# Bacteroides thetaiotaomicron BT_1240 – Leucine-rich repeat domain-containing protein [Q8A8C7]

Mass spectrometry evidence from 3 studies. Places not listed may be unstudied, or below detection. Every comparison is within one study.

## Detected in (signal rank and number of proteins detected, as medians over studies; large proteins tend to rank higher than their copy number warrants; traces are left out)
cultured cells | #960 of 2000 (3 studies, 360 to 1100)
cultured cells (Bacteroides thetaiotaomicron with Agathobacter rectalis) | #1000 of 2000 (1 study)

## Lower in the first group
BT1221 (G6PDH) deletion vs wild type — whole cells of Bacteroides thetaiotaomicron VPI-5482 — 1.6× (n=6)
rokA (glucokinase) deletion vs wild type — whole cells of Bacteroides thetaiotaomicron VPI-5482 — 1.7× (n=5)
rokA deletion in ppGpp0 background vs ppGpp0 alone — whole cells of Bacteroides thetaiotaomicron VPI-5482 — 1.5× (n=6)